## PA14_21510 – 3-isopropylmalate dehydratase in Pseudomonas aeruginosa

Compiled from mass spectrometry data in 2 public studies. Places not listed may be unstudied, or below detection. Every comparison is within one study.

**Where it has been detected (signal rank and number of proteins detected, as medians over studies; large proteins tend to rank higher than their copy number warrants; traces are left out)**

cultured cells | no. 2100 of 4400 (1 study)

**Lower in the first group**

Pseudomonas aeruginosa UCBPP-PA14 cells in MOPS minimal medium | nutrient-replete growth vs 48 h nitrogen starvation | 7.7x (n=4)
Pseudomonas aeruginosa PA14 liquid cultures | 3 h vs 1 h of growth | 7.9x (n=4)
Pseudomonas aeruginosa PA14 liquid cultures | 6 h vs 1 h of growth | 1.8x (n=4)